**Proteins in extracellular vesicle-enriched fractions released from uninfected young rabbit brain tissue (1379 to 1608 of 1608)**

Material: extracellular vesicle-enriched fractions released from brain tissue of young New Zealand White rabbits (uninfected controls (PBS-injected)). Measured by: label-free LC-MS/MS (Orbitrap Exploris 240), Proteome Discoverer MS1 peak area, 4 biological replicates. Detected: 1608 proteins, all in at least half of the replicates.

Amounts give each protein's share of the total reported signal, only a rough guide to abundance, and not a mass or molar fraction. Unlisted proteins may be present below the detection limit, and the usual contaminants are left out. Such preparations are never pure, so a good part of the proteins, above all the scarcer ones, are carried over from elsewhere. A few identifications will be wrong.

1379. NCOA7 – Nuclear receptor coactivator 7 | 7.8 ppm, seen in 3 of 4
1380. G1U8P2 – Ribosomal protein L19 | 7.8 ppm, seen in 3 of 4
1381. LRP1 – Low density lipoprotein-related protein 1 | 7.7 ppm, seen in 3 of 4
1382. GMPPA – Mannose-1-phosphate guanyltransferase alpha | 7.7 ppm, seen in 3 of 4
1383. AKAP12 – A-kinase anchoring protein 12 | 7.7 ppm, seen in 3 of 4
1384. FTO – Alpha-ketoglutarate-dependent dioxygenase FTO | 7.7 ppm, seen in 3 of 4
1385. RAB5A – small monomeric GTPase | 7.7 ppm, seen in 2 of 4
1386. ASPA – Aspartoacylase | 7.6 ppm, seen in 2 of 4
1387. PSME1 – Proteasome activator complex subunit 1 | 7.6 ppm, seen in 3 of 4
1388. G1SGJ4 – L-serine ammonia-lyase | 7.6 ppm, seen in 3 of 4
1389. KIAA0513 – KIAA0513 | 7.5 ppm, seen in 3 of 4
1390. PPP1R21 – Protein phosphatase 1 regulatory subunit 21 | 7.5 ppm, seen in 3 of 4
1391. CKAP5 – Cytoskeleton associated protein 5 | 7.4 ppm
1392. RNMT – mRNA cap guanine-N7 methyltransferase | 7.4 ppm
1393. QARS1 – glutamine--tRNA ligase | 7.3 ppm, seen in 3 of 4
1394. NUCKS1 – Nuclear casein kinase and cyclin dependent kinase substrate 1 | 7.3 ppm
1395. PCDH1 – Protocadherin 1 | 7.3 ppm, seen in 2 of 4
1396. NIPSNAP1 – Nipsnap homolog 1 | 7.3 ppm, seen in 2 of 4
1397. UCHL5 – Ubiquitin carboxyl-terminal hydrolase | 7.2 ppm, seen in 3 of 4
1398. PDE4A – 3',5'-cyclic-AMP phosphodiesterase | 7.2 ppm
1399. CALB1 – Calbindin | 7.2 ppm, seen in 3 of 4
1400. OGDHL – oxoglutarate dehydrogenase (succinyl-transferring) | 7.1 ppm, seen in 3 of 4
1401. G1U1V6 – Y-box-binding protein 1 | 7.1 ppm
1402. SLC6A17 – Transporter | 7.1 ppm, seen in 2 of 4
1403. PAK3 – non-specific serine/threonine protein kinase | 7 ppm, seen in 3 of 4
1404. A0A5F9C1A1 – Complexin-1 | 7 ppm
1405. MPRIP – Myosin phosphatase Rho interacting protein | 7 ppm, seen in 2 of 4
1406. LOC100353185 – NADP-dependent oxidoreductase domain-containing protein | 6.9 ppm, seen in 3 of 4
1407. HDGF – Heparin binding growth factor | 6.9 ppm, seen in 2 of 4
1408. CA2 – Carbonic anhydrase 2 | 6.8 ppm, seen in 3 of 4
1409. LAMB2 – Laminin subunit beta 2 | 6.7 ppm, seen in 2 of 4
1410. TRIO – non-specific serine/threonine protein kinase | 6.7 ppm, seen in 3 of 4
1411. FARP1 – FERM, ARHGEF and pleckstrin domain-containing protein 1 | 6.6 ppm, seen in 2 of 4
1412. MSANTD3 – Myb/SANT-like DNA-binding domain-containing protein 3 | 6.6 ppm, seen in 3 of 4
1413. CAMKK2 – Calcium/calmodulin dependent protein kinase kinase 2 | 6.6 ppm, seen in 3 of 4
1414. DDX6 – RNA helicase | 6.5 ppm, seen in 3 of 4
1415. ITIH5 – Inter-alpha-trypsin inhibitor heavy chain 5 | 6.5 ppm, seen in 2 of 4
1416. RANBP9 – RAN binding protein 9 | 6.5 ppm
1417. CADM1 – Cell adhesion molecule 1 | 6.5 ppm, seen in 2 of 4
1418. NLGN1 – Neuroligin 1 | 6.5 ppm, seen in 3 of 4
1419. GRN – Granulin precursor | 6.4 ppm
1420. LUC7L3 – Luc7-like protein | 6.3 ppm, seen in 3 of 4
1421. VAMP1 – Vesicle associated membrane protein 1 | 6.3 ppm, seen in 2 of 4
1422. PPM1F – Protein phosphatase, Mg2+/Mn2+ dependent 1F | 6.3 ppm, seen in 3 of 4
1423. CARMIL2 – Capping protein regulator and myosin 1 linker 2 | 6.2 ppm, seen in 3 of 4
1424. ARHGAP1 – Rho GTPase activating protein 1 | 6.2 ppm, seen in 2 of 4
1425. PTPRA – Receptor-type tyrosine-protein phosphatase alpha | 6.2 ppm, seen in 3 of 4
1426. HMGN5 – High mobility group nucleosome binding domain 5 | 6.2 ppm
1427. HSPB6 – Heat shock protein family B (small) member 6 | 6.2 ppm
1428. KCTD8 – Potassium channel tetramerization domain containing 8 | 6.1 ppm
1429. WDR7 – WD repeat domain 7 | 6.1 ppm, seen in 3 of 4
1430. KLC4 – Kinesin light chain | 6.1 ppm, seen in 2 of 4
1431. SRSF7 – Serine and arginine rich splicing factor 7 | 6.1 ppm, seen in 2 of 4
1432. EIF2S2 – Eukaryotic translation initiation factor 2 subunit 2 | 6.1 ppm, seen in 2 of 4
1433. ATP8A1 – Phospholipid-transporting ATPase | 6.1 ppm, seen in 2 of 4
1434. RABGEF1 – RAB guanine nucleotide exchange factor 1 | 6.1 ppm, seen in 2 of 4
1435. RAPGEF4 – Rap guanine nucleotide exchange factor 4 | 6 ppm, seen in 3 of 4
1436. VTA1 – Vesicle trafficking 1 | 6 ppm, seen in 3 of 4
1437. LAMA4 – Laminin subunit alpha 4 | 6 ppm, seen in 2 of 4
1438. PPP6C – Serine/threonine-protein phosphatase | 5.9 ppm, seen in 2 of 4
1439. EEF1E1 – EEF1E1-BLOC1S5 readthrough (NMD candidate) | 5.8 ppm, seen in 2 of 4
1440. ABCE1 – ATP binding cassette subfamily E member 1 | 5.8 ppm, seen in 2 of 4
1441. A0A5F9C1C5 – A2ML1 protein | 5.7 ppm, seen in 3 of 4
1442. PI4KA – 1-phosphatidylinositol 4-kinase | 5.7 ppm, seen in 2 of 4
1443. RRAS2 – RAS related 2 | 5.6 ppm, seen in 3 of 4
1444. RALBP1 – RalA binding protein 1 | 5.6 ppm, seen in 3 of 4
1445. TARDBP – TAR DNA-binding protein 43 | 5.6 ppm, seen in 2 of 4
1446. DKC1 – H/ACA ribonucleoprotein complex subunit DKC1 | 5.6 ppm, seen in 2 of 4
1447. ARF6 – ADP-ribosylation factor 6 | 5.6 ppm, seen in 2 of 4
1448. GLS – glutaminase | 5.6 ppm, seen in 2 of 4
1449. ENOPH1 – Enolase-phosphatase E1 | 5.5 ppm, seen in 2 of 4
1450. PSMD5 – 26S proteasome non-ATPase regulatory subunit 5 | 5.5 ppm
1451. SEPHS1 – Selenide, water dikinase 1 | 5.4 ppm, seen in 3 of 4
1452. FBLN2 – Fibulin 2 | 5.4 ppm
1453. AFDN – Afadin, adherens junction formation factor | 5.3 ppm, seen in 2 of 4
1454. ASL – Argininosuccinate lyase | 5.3 ppm, seen in 3 of 4
1455. LOC100348662 – Mitochondrial import inner membrane translocase subunit | 5.3 ppm, seen in 2 of 4
1456. KRT7 – Keratin, type II cytoskeletal 7 | 5.2 ppm, seen in 2 of 4
1457. NTRK2 – Tyrosine-protein kinase receptor | 5.2 ppm, seen in 2 of 4
1458. GNAI1 – Guanine nucleotide-binding protein G(i) subunit alpha-1 | 5.2 ppm, seen in 2 of 4
1459. PSAP – Prosaposin | 5.2 ppm
1460. A0A5F9DDJ5 – Alpha-mannosidase | 5.1 ppm
1461. ELAVL1 – ELAV-like protein | 5.1 ppm, seen in 2 of 4
1462. UBE2Z – Ubiquitin-conjugating enzyme E2 Z | 5 ppm, seen in 2 of 4
1463. CLASP1 – Cytoplasmic linker associated protein 1 | 5 ppm, seen in 2 of 4
1464. A0A5F9CZG9 – Ribosomal protein L19 | 5 ppm, seen in 2 of 4
1465. CIT – non-specific serine/threonine protein kinase | 5 ppm, seen in 3 of 4
1466. A0A5F9D6Z2 – RAB35, member RAS oncogene family | 5 ppm, seen in 2 of 4
1467. FABP3 – Fatty acid-binding protein, heart | 5 ppm, seen in 2 of 4
1468. SETD7 – Histone-lysine N-methyltransferase SETD7 | 4.9 ppm, seen in 2 of 4
1469. PRKRA – Protein activator of interferon induced protein kinase EIF2AK2 | 4.9 ppm, seen in 2 of 4
1470. ATP2B1 – Calcium-transporting ATPase | 4.8 ppm, seen in 2 of 4
1471. G1U0I5 – Ig-like domain-containing protein | 4.8 ppm, seen in 2 of 4
1472. FGF2 – Fibroblast growth factor | 4.8 ppm, seen in 3 of 4
1473. HECTD1 – E3 ubiquitin-protein ligase | 4.7 ppm, seen in 2 of 4
1474. PPP6R3 – Protein phosphatase 6 regulatory subunit 3 | 4.7 ppm, seen in 2 of 4
1475. CLUH – Clustered mitochondria protein homolog | 4.7 ppm, seen in 3 of 4
1476. FBXO6 – F-box protein 6 | 4.6 ppm, seen in 3 of 4
1477. A0A5F9CTM9 – AHNAK nucleoprotein | 4.6 ppm, seen in 2 of 4
1478. GPD1 – Glycerol-3-phosphate dehydrogenase [NAD(+)], cytoplasmic | 4.6 ppm, seen in 3 of 4
1479. P02251 – Histone H1.3 | 4.5 ppm, seen in 2 of 4
1480. ASNS – Asparagine synthetase [glutamine-hydrolyzing] | 4.5 ppm, seen in 3 of 4
1481. SEC24D – SEC24 homolog D, COPII coat complex component | 4.5 ppm, seen in 3 of 4
1482. ATP5F1A – ATP synthase subunit alpha | 4.5 ppm, seen in 2 of 4
1483. FAH – Fumarylacetoacetase | 4.5 ppm, seen in 2 of 4
1484. NAA10 – N-terminal amino-acid N(alpha)-acetyltransferase NatA | 4.4 ppm, seen in 3 of 4
1485. CTPS1 – CTP synthase | 4.4 ppm, seen in 3 of 4
1486. G1TGS9 – AP complex mu/sigma subunit domain-containing protein | 4.4 ppm, seen in 2 of 4
1487. PLXNB1 – Plexin B1 | 4.3 ppm, seen in 3 of 4
1488. RAB21 – Ras-related protein Rab-21 | 4.3 ppm, seen in 2 of 4
1489. SNX18 – Sorting nexin | 4.3 ppm, seen in 2 of 4
1490. SMS – Spermine synthase | 4.3 ppm, seen in 2 of 4
1491. UBA6 – Ubiquitin like modifier activating enzyme 6 | 4.2 ppm, seen in 2 of 4
1492. CGN – Cingulin | 4.2 ppm, seen in 3 of 4
1493. G1SUM6 – Carboxypeptidase E | 4.2 ppm, seen in 3 of 4
1494. CYB5A – Cytochrome b5 | 4.1 ppm, seen in 2 of 4
1495. SAE1 – SUMO-activating enzyme subunit 1 | 4.1 ppm, seen in 2 of 4
1496. CIAPIN1 – Cytokine induced apoptosis inhibitor 1 | 4.1 ppm, seen in 3 of 4
1497. CDC42 – Cell division control protein 42 homolog | 4.1 ppm, seen in 2 of 4
1498. AGFG2 – ArfGAP with FG repeats 2 | 4 ppm, seen in 3 of 4
1499. OGT – UDP-N-acetylglucosamine--peptide N-acetylglucosaminyltransferase 110 kDa subunit | 3.9 ppm, seen in 2 of 4
1500. CAPS – Calcyphosin | 3.9 ppm, seen in 2 of 4
1501. PLPPR4 – Phospholipid phosphatase related 4 | 3.9 ppm, seen in 3 of 4
1502. SERPINB9 – Serpin family B member 9 | 3.9 ppm, seen in 2 of 4
1503. LOC100348481 – peptidylprolyl isomerase | 3.9 ppm, seen in 2 of 4
1504. GGT7 – Glutathione hydrolase | 3.9 ppm, seen in 2 of 4
1505. BAG6 – Large proline-rich protein BAG6 | 3.8 ppm, seen in 2 of 4
1506. TTC9 – Tetratricopeptide repeat domain 9 | 3.8 ppm
1507. RO60 – Ro60, Y RNA binding protein | 3.7 ppm, seen in 2 of 4
1508. SMARCE1 – SWI/SNF related, matrix associated, actin dependent regulator of chromatin, subfamily e, member 1 | 3.7 ppm, seen in 2 of 4
1509. HERC1 – HECT and RLD domain containing E3 ubiquitin protein ligase family member 1 | 3.7 ppm, seen in 3 of 4
1510. SNX4 – Sorting nexin 4 | 3.7 ppm, seen in 2 of 4
1511. TWF2 – Twinfilin actin binding protein 2 | 3.7 ppm, seen in 2 of 4
1512. NFIB – Nuclear factor 1 | 3.7 ppm, seen in 2 of 4
1513. PEF1 – Peflin | 3.6 ppm, seen in 2 of 4
1514. MTMR12 – Myotubularin-related protein 12 | 3.5 ppm, seen in 2 of 4
1515. PMM2 – Phosphomannomutase | 3.5 ppm, seen in 2 of 4
1516. RGS6 – Regulator of G protein signaling 6 | 3.4 ppm, seen in 2 of 4
1517. UBXN2B – UBX domain-containing protein 2B | 3.4 ppm, seen in 3 of 4
1518. STXBP5L – Syntaxin binding protein 5 like | 3.4 ppm, seen in 2 of 4
1519. SNRNP70 – U1 small nuclear ribonucleoprotein 70 kDa | 3.3 ppm, seen in 2 of 4
1520. EIF2B5 – Translation initiation factor eIF2B subunit epsilon | 3.3 ppm, seen in 2 of 4
1521. OCRL – phosphoinositide 5-phosphatase | 3.3 ppm, seen in 2 of 4
1522. ATG4B – Cysteine protease | 3.3 ppm, seen in 2 of 4
1523. EIF4B – Eukaryotic translation initiation factor 4B | 3.3 ppm, seen in 3 of 4
1524. CADPS2 – Calcium dependent secretion activator 2 | 3.3 ppm, seen in 2 of 4
1525. IGHM – Immunoglobulin heavy constant mu | 3.2 ppm, seen in 2 of 4
1526. USP13 – Ubiquitin carboxyl-terminal hydrolase | 3.1 ppm, seen in 2 of 4
1527. ACTBL2 – Actin beta like 2 | 3.1 ppm, seen in 2 of 4
1528. PNN – Pinin | 3 ppm, seen in 2 of 4
1529. CAB39L – Calcium binding protein 39 like | 3 ppm, seen in 2 of 4
1530. G1SW41 – Drebrin like | 2.9 ppm, seen in 2 of 4
1531. KDM5A – Transporter | 2.9 ppm, seen in 2 of 4
1532. PLCXD3 – Phosphatidylinositol specific phospholipase C X domain containing 3 | 2.8 ppm, seen in 2 of 4
1533. CCDC136 – Coiled-coil domain containing 136 | 2.8 ppm, seen in 3 of 4
1534. AK5 – Adenylate kinase 5 | 2.8 ppm, seen in 2 of 4
1535. CNTN3 – Contactin 3 | 2.8 ppm, seen in 2 of 4
1536. MMS19 – MMS19 nucleotide excision repair protein | 2.7 ppm, seen in 3 of 4
1537. SRP68 – Signal recognition particle subunit SRP68 | 2.7 ppm, seen in 2 of 4
1538. CD44 – CD44 antigen | 2.7 ppm, seen in 2 of 4
1539. EIF4G3 – Eukaryotic translation initiation factor 4 gamma 3 | 2.7 ppm, seen in 2 of 4
1540. WDR81 – WD repeat domain 81 | 2.7 ppm, seen in 2 of 4
1541. NELL2 – Protein kinase C-binding protein NELL2 | 2.6 ppm, seen in 2 of 4
1542. PIK3CA – phosphatidylinositol-4,5-bisphosphate 3-kinase | 2.6 ppm, seen in 2 of 4
1543. PLAA – Phospholipase A2 activating protein | 2.6 ppm, seen in 2 of 4
1544. TRMT1 – tRNA (guanine(26)-N(2))-dimethyltransferase | 2.6 ppm, seen in 2 of 4
1545. OXCT1 – Succinyl-CoA:3-ketoacid-coenzyme A transferase | 2.5 ppm, seen in 2 of 4
1546. ERP44 – Endoplasmic reticulum protein 44 | 2.5 ppm, seen in 2 of 4
1547. TUFM – Elongation factor Tu | 2.5 ppm, seen in 2 of 4
1548. PPP1R8 – Protein phosphatase 1 regulatory subunit 8 | 2.4 ppm, seen in 2 of 4
1549. SGIP1 – SH3GL interacting endocytic adaptor 1 | 2.4 ppm, seen in 2 of 4
1550. RBM39 – RNA binding motif protein 39 | 2.4 ppm, seen in 2 of 4
1551. TUBAL3 – Tubulin alpha chain | 2.4 ppm, seen in 2 of 4
1552. KIAA1217 – KIAA1217 | 2.4 ppm, seen in 2 of 4
1553. MYG1 – Chromosome 12 open reading frame 10 | 2.3 ppm, seen in 2 of 4
1554. LSM3 – U6 snRNA-associated Sm-like protein LSm3 | 2.3 ppm, seen in 2 of 4
1555. DUSP23 – protein-tyrosine-phosphatase | 2.3 ppm, seen in 2 of 4
1556. CD200 – Ig-like domain-containing protein | 2.3 ppm, seen in 2 of 4
1557. TIMM9 – Mitochondrial import inner membrane translocase subunit | 2.3 ppm, seen in 3 of 4
1558. TCP11L1 – T-complex 11 like 1 | 2.3 ppm, seen in 2 of 4
1559. GALK2 – Galactokinase 2 | 2.2 ppm, seen in 2 of 4
1560. A0A5F9C2E1 – CR-type domain-containing protein | 2.2 ppm, seen in 2 of 4
1561. ADSS2 – Adenylosuccinate synthetase | 2.2 ppm, seen in 2 of 4
1562. PTPRF – protein-tyrosine-phosphatase | 2.2 ppm, seen in 2 of 4
1563. CPOX – coproporphyrinogen oxidase | 2.1 ppm, seen in 2 of 4
1564. SGTB – Small glutamine rich tetratricopeptide repeat containing beta | 2.1 ppm, seen in 2 of 4
1565. PIK3R1 – Phosphatidylinositol 3-kinase regulatory subunit alpha | 2 ppm, seen in 2 of 4
1566. CAND2 – Cullin associated and neddylation dissociated 2 (putative) | 2 ppm, seen in 2 of 4
1567. FXR1 – FMR1 autosomal homolog 1 | 2 ppm, seen in 2 of 4
1568. CAMSAP3 – Calmodulin regulated spectrin associated protein family member 3 | 1.9 ppm, seen in 3 of 4
1569. A0A5F9D4I0 – Calcium-transporting ATPase | 1.9 ppm, seen in 2 of 4
1570. SRRM2 – Serine/arginine repetitive matrix 2 | 1.9 ppm, seen in 2 of 4
1571. ATG2B – Autophagy related 2B | 1.9 ppm, seen in 2 of 4
1572. SLK – non-specific serine/threonine protein kinase | 1.9 ppm, seen in 2 of 4
1573. TENM4 – Teneurin transmembrane protein 4 | 1.9 ppm, seen in 2 of 4
1574. NDUFV2 – NADH dehydrogenase [ubiquinone] flavoprotein 2, mitochondrial | 1.9 ppm, seen in 2 of 4
1575. ARHGAP44 – Rho GTPase activating protein 44 | 1.8 ppm, seen in 2 of 4
1576. EIF2B4 – Translation initiation factor eIF2B subunit delta | 1.8 ppm, seen in 2 of 4
1577. SCAMP3 – Secretory carrier-associated membrane protein | 1.7 ppm, seen in 2 of 4
1578. G1SW47 – Tetratricopeptide repeat protein 7 N-terminal domain-containing protein | 1.7 ppm, seen in 2 of 4
1579. H3C7 – Histone H3.1 | 1.7 ppm, seen in 3 of 4
1580. DPY30 – Protein dpy-30 homolog | 1.6 ppm, seen in 3 of 4
1581. LOC127488891 – Uncharacterized protein | 1.6 ppm, seen in 2 of 4
1582. RCC2 – Regulator of chromosome condensation 2 | 1.6 ppm, seen in 2 of 4
1583. BCAP31 – B-cell receptor-associated protein | 1.5 ppm, seen in 2 of 4
1584. SAAL1 – Serum amyloid A like 1 | 1.5 ppm, seen in 2 of 4
1585. GC – Vitamin D-binding protein | 1.4 ppm, seen in 2 of 4
1586. ANK1 – Ankyrin 1 | 1.3 ppm, seen in 2 of 4
1587. PALD1 – Paladin | 1.3 ppm, seen in 2 of 4
1588. A1BG – Alpha-1-B glycoprotein | 1.3 ppm, seen in 2 of 4
1589. G1T047 – Uncharacterized protein | 1.3 ppm, seen in 2 of 4
1590. MRC2 – Mannose receptor C type 2 | 1.2 ppm, seen in 3 of 4
1591. SNRNP200 – U5 small nuclear ribonucleoprotein 200 kDa helicase | 1.2 ppm, seen in 2 of 4
1592. CASP3 – Caspase-3 | 1.2 ppm, seen in 2 of 4
1593. NAA25 – N(alpha)-acetyltransferase 25, NatB auxiliary subunit | 1.1 ppm, seen in 2 of 4
1594. MTARC1 – Mitochondrial amidoxime reducing component 2 | 1.1 ppm, seen in 2 of 4
1595. VPS51 – Vacuolar protein sorting-associated protein 51 homolog | 1.1 ppm, seen in 2 of 4
1596. TMEM163 – Transmembrane protein 163 | 1 ppm, seen in 2 of 4
1597. HADHA – enoyl-CoA hydratase | 1 ppm, seen in 2 of 4
1598. NF1 – Neurofibromin 1 | 0.9 ppm, seen in 2 of 4
1599. LEO1 – RNA polymerase-associated protein LEO1 | 0.8 ppm, seen in 2 of 4
1600. TXLNA – Taxilin alpha | 0.78 ppm, seen in 2 of 4
1601. CHGB – Secretogranin-1 | 0.78 ppm, seen in 2 of 4
1602. CNTN5 – Contactin-5 | 0.7 ppm, seen in 2 of 4
1603. TOP2B – DNA topoisomerase 2 | 0.58 ppm, seen in 2 of 4
1604. BAG3 – BCL2 associated athanogene 3 | 0.53 ppm, seen in 2 of 4
1605. HIRIP3 – HIRA interacting protein 3 | 0.43 ppm, seen in 2 of 4
1606. PPP1R1B – Protein phosphatase 1 regulatory subunit 1B | 0.37 ppm, seen in 2 of 4
1607. NOLC1 – Nucleolar and coiled-body phosphoprotein 1 | 0.22 ppm, seen in 2 of 4
1608. NPEPL1 – Aminopeptidase like 1 | 0.15 ppm, seen in 2 of 4